**Homo sapiens C1orf210 Type III endosome membrane protein TEMP**

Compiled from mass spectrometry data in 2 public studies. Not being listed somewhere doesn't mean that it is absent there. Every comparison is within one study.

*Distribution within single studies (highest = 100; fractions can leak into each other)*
- HCC70 cells 100, HCC1937 cells 61, HCC1187 cells 57, MCF7 cells 38, down to HCC1569 cells 22
- HCC1143 cells 100, MCF7 cells 69, HCC38 cells 64, HCC1419 cells 58, down to SUM149PT cells 36

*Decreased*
- squamous cell carcinoma vs adenocarcinoma, in early-stage non-small cell lung cancer tumours: 1.6-fold (n=32)
- large cell carcinoma vs adenocarcinoma, in early-stage non-small cell lung cancer tumours: 1.3-fold (n=22)